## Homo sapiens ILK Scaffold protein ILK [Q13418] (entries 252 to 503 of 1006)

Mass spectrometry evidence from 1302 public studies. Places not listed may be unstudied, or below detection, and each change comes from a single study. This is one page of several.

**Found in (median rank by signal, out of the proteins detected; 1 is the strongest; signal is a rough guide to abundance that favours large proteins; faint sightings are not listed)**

- CD34+ hematopoietic stem/progenitor cells	no. 1200 of 7000 (1 study)
- urothelial cells (Homo sapiens with BK polyomavirus)	no. 1300 of 7500 (1 study)
- olfactory mucosa	no. 860 of 3300 (1 study)
- MO3.13 cells	no. 640 of 1800 (4 studies, 470 to 970)
- U1 cells (Homo sapiens with Human immunodeficiency virus 1)	no. 1200 of 6400 (1 study)
- muscle-tendon tissue	no. 820 of 3000 (1 study)
- NCI-H838 cells	no. 840 of 3100 (1 study)
- monocytes (Homo sapiens with Zika virus)	no. 800 of 2800 (1 study)
- peripheral blood leukocytes	no. 960 of 4100 (1 study)
- 1321N1 cells	no. 1600 of 11000 (1 study)
- urothelial cells	no. 1300 of 7500 (1 study)
- Hep3B2.1-7 cells	no. 1200 of 6600 (1 study)
- vertebra	no. 1200 of 5700 (1 study)
- circulating osteoprogenitor cells	no. 820 of 2900 (1 study)
- Mono-Mac-6 cells	no. 1200 of 6000 (1 study)
- sonicate fluid	no. 810 of 2700 (1 study)
- MD55A3 cells	no. 1400 of 7700 (1 study)
- metastatic pancreatic ductal adenocarcinoma tumor	no. 1300 of 7000 (1 study)
- intermediate monocytes	no. 1000 of 4100 (1 study)
- BEAS-2B cells	no. 1100 of 5100 (2 studies, 900 to 1300)
- pancreas	no. 1100 of 4500 (5 studies, 980 to 3300)
- internal thoracic artery endothelial cells	no. 860 of 3000 (1 study)
- ovarian carcinoma	no. 1000 of 4400 (1 study)
- OKF6/TERT1 cells	no. 1000 of 4100 (1 study)
- brown adipocytes	no. 870 of 3100 (1 study)
- bladder cancer cell lines	no. 1100 of 4900 (1 study)
- Panc-1 cells	no. 1200 of 5900 (7 studies, 800 to 2200)
- sputum	no. 800 of 2600 (1 study)
- ERα-CALUX cells	no. 1100 of 4700 (1 study)
- MDA-MB-231-LM2 cells	no. 1200 of 5600 (1 study)
- white matter	no. 1200 of 5200 (2 studies, 1100 to 1200)
- tumor pericytes	no. 1200 of 5600 (1 study)
- iPSC-derived cardioids	no. 1100 of 4600 (1 study)
- HMy2.C1R cells	no. 1400 of 7700 (1 study)
- SW1990 cells	no. 1400 of 7000 (1 study)
- mobilized peripheral blood CD34+ cells	no. 1500 of 8300 (1 study)
- retinal pigment epithelium	no. 1400 of 7100 (1 study)
- NB4 cells	no. 1100 of 4900 (2 studies, 810 to 1500)
- SNU-C5 cells (Homo sapiens with Escherichia coli)	no. 1600 of 9100 (1 study)
- Caki-2 cells	no. 940 of 3300 (1 study)
- Burkitt lymphoma tumor	no. 1100 of 4900 (1 study)
- SEM cells	no. 1500 of 8100 (1 study)
- WPMY-1 cells	no. 910 of 3100 (1 study)
- ACHN cells	no. 970 of 3400 (1 study)
- distal colon	no. 660 of 1600 (1 study)
- PC-3 cells	no. 1400 of 6600 (8 studies, middle half 1300 to 1600)
- NCI-H1650 cells	no. 970 of 3300 (1 study)
- bronchial epithelial cells	no. 1200 of 5500 (1 study)
- OECM-1 cells	no. 1400 of 6700 (1 study)
- LM3 cells	no. 1200 of 5300 (1 study)
- OCI cells	no. 900 of 2900 (1 study)
- Caki-1 cells	no. 970 of 3400 (1 study)
- SW620 cells	no. 1400 of 6500 (5 studies, 890 to 1800)
- A549 cells (Homo sapiens with Human adenovirus C serotype 5)	no. 1300 of 5600 (1 study)
- proximal colon	no. 660 of 1600 (1 study)
- liver	no. 1200 of 4700 (19 studies, middle half 970 to 1400)
- HLE-B3 cells	no. 1200 of 4600 (1 study)
- A-498 cells	no. 1200 of 5300 (2 studies, 1200 to 1300)
- C-28/I2 cells	no. 1000 of 3800 (1 study)
- THP-1 cells (Homo sapiens with Mycobacterium marinum)	no. 940 of 3100 (1 study)
- BT-549 cells	no. 1300 of 5900 (4 studies, 420 to 2600)
- SUM159PT cells	no. 1300 of 5600 (5 studies, 770 to 1600)
- hESC-derived organoids	no. 1500 of 7200 (1 study)
- OVCAR-8 cells	no. 1300 of 6000 (3 studies, 1100 to 1600)
- low-density neutrophils	no. 980 of 3200 (1 study)
- terminal ileum	no. 670 of 1500 (1 study)
- GSC456 glioblastoma stem cells	no. 1400 of 7000 (1 study)
- EGI-1 cells	no. 1300 of 5800 (1 study)
- craniopharyngioma	no. 1000 of 3600 (1 study)
- coronary artery endothelial cells	no. 1100 of 3900 (4 studies, 630 to 1400)
- HMEC-1 cells	no. 1000 of 3300 (1 study)
- liver metastasis	no. 1500 of 7000 (1 study)
- LPS141 cells	no. 1400 of 6600 (1 study)
- blood serum	no. 550 of 980 (2 studies, 400 to 690)
- melanoma	no. 1500 of 7300 (3 studies, 1300 to 1700)
- NCI-H1975 cells	no. 1300 of 5500 (2 studies, 1200 to 1400)
- bronchial epithelial cells (Homo sapiens with Severe acute respiratory syndrome-related coronavirus)	no. 1300 of 5400 (1 study)
- SK-MEL-239 cells	no. 1200 of 4700 (1 study)
- Mast97 cells	no. 1600 of 8700 (1 study)
- SGBS preadipocytes	no. 900 of 2600 (1 study)
- T2 cells	no. 1200 of 4700 (1 study)
- A431 cells	no. 1600 of 7900 (3 studies, 1500 to 2800)
- HL-60 cells	no. 1300 of 5500 (4 studies, 1200 to 3400)
- macrophages	no. 1100 of 3600 (2 studies, 780 to 1300)
- bronchial epithelial cells (Homo sapiens with Severe acute respiratory syndrome coronavirus 2)	no. 1300 of 5400 (1 study)
- ECRF24 cells	no. 1000 of 3300 (1 study)
- patient-derived tumoroids	no. 1400 of 6600 (1 study)
- HUVEC-CS cells	no. 1400 of 5900 (1 study)
- mammary gland	no. 550 of 950 (1 study)
- HMC3 cells	no. 1600 of 8100 (2 studies, 1300 to 1900)
- ML-2 cells	no. 1400 of 5800 (1 study)
- MM6 cells	no. 1400 of 5900 (1 study)
- Tig120 fibroblasts	no. 1000 of 3500 (1 study)
- breast tumor	no. 1100 of 4100 (7 studies, 780 to 2600)
- MEG-01 cells	no. 1500 of 7300 (2 studies, 1200 to 1900)
- A549-hACE2 cells	no. 1500 of 6700 (1 study)
- MDA-MB-231 cells	no. 1200 of 4500 (37 studies, middle half 1000 to 1400)
- SD-1 cells	no. 1400 of 5700 (1 study)
- SNU-C5 cells	no. 1600 of 8000 (1 study)
- A549-hACE2 cells (Homo sapiens with Severe acute respiratory syndrome coronavirus 2)	no. 1500 of 6700 (1 study)
- H4 cells	no. 1300 of 5100 (1 study)
- iPSC-derived cardiomyocytes	no. 1400 of 6000 (7 studies, 510 to 1500)
- pancreatic stellate cells	no. 1200 of 4200 (1 study)
- oral squamous cell carcinoma	no. 1200 of 4600 (1 study)
- dermal microvascular endothelial cells	no. 1500 of 6700 (2 studies, 500 to 2500)
- OCI-Ly1 cells	no. 1600 of 7900 (1 study)
- umbilical vein endothelial cells	no. 1200 of 4100 (6 studies, 540 to 1400)
- U937 cells	no. 1300 of 5400 (6 studies, 1200 to 1500)
- stem cell-derived cerebral organoids	no. 1400 of 5600 (1 study)
- peripheral blood leukemia cells	no. 1400 of 5600 (3 studies, 980 to 1500)
- Panc 10.05 cells	no. 1400 of 5500 (1 study)
- ovarian clear cell carcinoma cells	no. 1400 of 6100 (1 study)
- iPSC-derived cardiac cells	no. 1500 of 6800 (1 study)
- myocardium	no. 980 of 2800 (1 study)
- prostate	no. 930 of 2500 (4 studies, 230 to 2400)
- DKFZ-BT40 cells	no. 1400 of 5600 (1 study)
- monocyte-derived mature dendritic cells (Homo sapiens with Human alphaherpesvirus 1)	no. 1200 of 3900 (1 study)
- skin mast cells	no. 1000 of 2900 (1 study)
- leukemic stem/progenitor cells	no. 1600 of 7800 (1 study)
- N/TERT keratinocytes	no. 1300 of 4700 (1 study)
- SCC13 cells	no. 1200 of 4400 (1 study)
- WM239A cells	no. 1600 of 7200 (1 study)
- WM-266-4 cells	no. 930 of 2500 (1 study)
- cultured adipocytes	no. 1500 of 6000 (1 study)
- medulloblastoma tumor	no. 1700 of 8300 (1 study)
- glioma stem cells	no. 1600 of 7000 (3 studies, 1100 to 2500)
- iPSC-derived podocytes	no. 1100 of 3400 (1 study)
- SKM-1 cells	no. 1500 of 6000 (1 study)
- AsPC-1 cells	no. 1200 of 4000 (3 studies, 890 to 1200)
- SK-MEL-2 cells	no. 1500 of 6600 (1 study)
- head and neck squamous cell carcinoma tumor	no. 1800 of 9200 (1 study)
- A549 cells	no. 1500 of 6300 (25 studies, middle half 1100 to 1900)
- U2OS cells	no. 1300 of 5000 (19 studies, middle half 830 to 1600)
- KG-1 cells	no. 1500 of 6000 (1 study)
- jejunal mucosa	no. 1500 of 6400 (1 study)
- exocrine pancreas parenchyma	no. 950 of 2500 (1 study)
- 293T cells (Homo sapiens with Severe acute respiratory syndrome coronavirus 2)	no. 1700 of 7600 (1 study)
- oral squamous cell carcinoma tissue	no. 800 of 1700 (1 study)
- proximal tubular epithelial cells	no. 1600 of 6400 (1 study)
- monocyte-derived mature dendritic cells (Homo sapiens with Human alphaherpesvirus 2)	no. 1200 of 3900 (1 study)
- breast cell lines	no. 940 of 2300 (1 study)
- tumor-associated macrophages	no. 1300 of 4700 (2 studies, 560 to 2100)
- THP-1 cells	no. 1400 of 4800 (17 studies, middle half 1100 to 1700)
- decidua	no. 850 of 1900 (1 study)
- medulloblastoma	no. 1700 of 7700 (2 studies, 1700 to 1800)
- ileum	no. 1200 of 3500 (1 study)
- mammary xenograft tumor (Homo sapiens with Mus musculus)	no. 1800 of 8100 (1 study)
- RCC4 cells	no. 1600 of 6300 (1 study)
- AGS cells	no. 1400 of 5300 (3 studies, 1300 to 1600)
- cardiac organoids	no. 1400 of 5200 (2 studies, 1400 to 1500)
- 293T cells	no. 1700 of 7600 (1 study)
- A1847 cells	no. 1300 of 4400 (1 study)
- pancreatic stroma	no. 890 of 2000 (1 study)
- metastatic tumor	no. 900 of 2100 (1 study)
- tonsil	no. 1400 of 5000 (1 study)
- keratinocytes	no. 1300 of 4100 (6 studies, 830 to 1800)
- iPSC-derived neural cells	no. 1800 of 8300 (1 study)
- SaOS-2 cells	no. 1500 of 5400 (2 studies, 1200 to 1800)
- mature monocyte-derived dendritic cells (Homo sapiens with human herpesvirus 2)	no. 1200 of 3800 (1 study)
- PNT1A cells	no. 1500 of 5300 (1 study)
- Huh7 cells (Homo sapiens with Severe acute respiratory syndrome coronavirus 2)	no. 1500 of 5900 (2 studies, 1100 to 2000)
- ME-1 cells	no. 1500 of 5800 (1 study)
- cytotrophoblast progenitor cells	no. 1100 of 2900 (1 study)
- HaCaT cells (Homo sapiens with Human alphaherpesvirus 1)	no. 1500 of 5800 (1 study)
- endometrium	no. 1300 of 4000 (1 study)
- MDA-MB-415 cells	no. 1300 of 4000 (1 study)
- HaCaT cells	no. 1500 of 5800 (5 studies, 1400 to 2200)
- H226 cells	no. 1100 of 3100 (1 study)
- SK-HEP-1 cells	no. 1200 of 3600 (1 study)
- skeletal muscle fibers	no. 980 of 2300 (2 studies, 840 to 1100)
- RKO cells	no. 1500 of 5200 (9 studies, middle half 1200 to 1600)
- MFM223 and MDA-MB-231 cells	no. 1700 of 6900 (1 study)
- ascending colon	no. 970 of 2300 (1 study)
- neuroepithelial stem cells	no. 1200 of 3200 (1 study)
- H1792 cells	no. 1100 of 2900 (1 study)
- Ewing sarcoma xenograft tumors (Homo sapiens with Mus musculus)	no. 1600 of 5600 (1 study)
- MNT-1 cells	no. 1600 of 5800 (2 studies, 1500 to 1600)
- exocrine pancreas	no. 1600 of 5800 (2 studies, 1400 to 1800)
- RD cells	no. 1800 of 7700 (2 studies, 1500 to 2200)
- skin tumor	no. 1700 of 6500 (1 study)
- brain	no. 1600 of 5700 (2 studies, 1100 to 2100)
- seminal vesicle	no. 900 of 1800 (1 study)
- HT-1080 cells	no. 1500 of 5000 (5 studies, 1300 to 2800)
- adipose tissue mast cells	no. 1200 of 3000 (1 study)
- SiHa cells	no. 800 of 1400 (1 study)
- QBI-293 cells	no. 1800 of 7000 (1 study)
- peripheral blood AML blasts	no. 1600 of 5500 (1 study)
- cerebral organoids	no. 1700 of 6100 (6 studies, 1000 to 2400)
- triple-negative breast cancer cells	no. 1000 of 2300 (1 study)
- BeWo b30 cells	no. 1400 of 4000 (1 study)
- HT-29 cells	no. 1800 of 7100 (6 studies, 820 to 3000)
- RS4;11 cells	no. 1600 of 5800 (1 study)
- neural stem cells	no. 2000 of 8400 (2 studies, 1700 to 2200)
- THP-1 cells (Homo sapiens with Semliki Forest virus)	no. 1500 of 4900 (1 study)
- Caco-2 cells (Homo sapiens with Severe acute respiratory syndrome coronavirus 2)	no. 1500 of 5100 (4 studies, 1400 to 2300)
- MAST109 cells	no. 2000 of 8700 (1 study)
- ACH-3P cells	no. 1100 of 2600 (1 study)
- bone marrow plasma cells	no. 1500 of 4900 (2 studies, 630 to 2400)
- EA.hy926 cells	no. 1900 of 7900 (2 studies, 1000 to 2800)
- 786-O cells	no. 1000 of 2200 (1 study)
- activated CD4+ T cells	no. 1300 of 3400 (1 study)
- Calu-3 cells (Homo sapiens with Severe acute respiratory syndrome coronavirus 2)	no. 1900 of 7400 (4 studies, 940 to 2300)
- pheochromocytoma cells	no. 1300 of 3600 (1 study)
- skeletal muscle	no. 1100 of 2600 (12 studies, middle half 920 to 1200)
- HAP1 cells	no. 1800 of 7100 (11 studies, middle half 1800 to 2400)
- iPSC-derived neuronal cells	no. 1900 of 7600 (1 study)
- Ewing sarcoma cells	no. 1900 of 7300 (1 study)
- lymph node	no. 990 of 2000 (1 study)
- memory T cells	no. 1600 of 5500 (1 study)
- lymphoma cell lines	no. 2100 of 9100 (1 study)
- neural progenitor cells	no. 1900 of 7300 (3 studies, 1700 to 3300)
- SF188 cells	no. 1200 of 2800 (1 study)
- A375 cells	no. 1700 of 5900 (14 studies, middle half 1500 to 1900)
- A549-ACE2 cells	no. 1700 of 5700 (3 studies, 1400 to 2000)
- HCT-15 cells	no. 1700 of 5900 (2 studies, 390 to 3000)
- Huh7 cells	no. 1900 of 7400 (9 studies, middle half 1600 to 2600)
- Ishikawa cells	no. 1600 of 5400 (2 studies, 1400 to 1800)
- MCF10A cells	no. 1700 of 5600 (9 studies, middle half 1500 to 2100)
- SIG-M5 cells	no. 1700 of 5800 (1 study)
- trophoblast stem cells	no. 1600 of 5200 (2 studies, 1300 to 1900)
- A549 cells (Homo sapiens with Severe acute respiratory syndrome coronavirus 2)	no. 1400 of 4100 (4 studies, 1200 to 1700)
- MIA PaCa-2 cells	no. 1800 of 6100 (8 studies, middle half 1300 to 2600)
- KM12C cells	no. 1800 of 6800 (1 study)
- Kasumi-1 cells	no. 1500 of 4500 (3 studies, 1000 to 1600)
- 2102Ep cells	no. 1300 of 3200 (1 study)
- honeycomb cyst airway	no. 1300 of 3500 (1 study)
- induced regulatory T cells	no. 1300 of 3500 (1 study)
- MOLM-13 cells	no. 2000 of 7600 (2 studies, 1600 to 2400)
- A549-ACE2 cells (Homo sapiens with Severe acute respiratory syndrome-related coronavirus)	no. 1700 of 5700 (1 study)
- kidney organoids	no. 1400 of 3800 (2 studies, 1100 to 1700)
- pancreatic duct-like organoids	no. 1600 of 5200 (2 studies, 1300 to 2000)
- C-33 A cells	no. 840 of 1400 (1 study)
- OCI-AML5 cells	no. 1800 of 5900 (1 study)
- epidermis of skin equivalent	no. 1400 of 3700 (1 study)
- cultured cancer cells	no. 2100 of 8300 (1 study)
- OCI-AML2 cells	no. 1700 of 5200 (2 studies, 1600 to 1700)
- PLB-985 cells	no. 1800 of 5900 (1 study)
- UM-UC-3 cells	no. 1500 of 4100 (2 studies)
- MelJuSo cells	no. 1700 of 5000 (2 studies, 1600 to 1700)
- A375R cells	no. 1800 of 5600 (1 study)
- BT-474 cells	no. 1800 of 5800 (4 studies, 1400 to 2200)
- BT-20 cells	no. 1800 of 6000 (2 studies, 1500 to 2100)
- HFF cells infected with parasites (Toxoplasma gondii with Homo sapiens)	no. 1500 of 4000 (1 study)
- primary hepatocytes	no. 1600 of 4900 (3 studies, 1000 to 1800)
- Patu-T cells	no. 1200 of 2800 (1 study)
- induced pluripotent stem cells	no. 2100 of 7700 (14 studies, middle half 1800 to 2500)
- H9 embryonic stem cells	no. 1600 of 4600 (1 study)
- pancreatic tumor epithelium	no. 1300 of 3200 (1 study)
- high-grade glioma	no. 1600 of 4600 (1 study)
- myospheres	no. 1200 of 2500 (1 study)
- MUTZ-3 cells	no. 1500 of 4200 (1 study)
- transplanted colon organoids	no. 1600 of 4700 (1 study)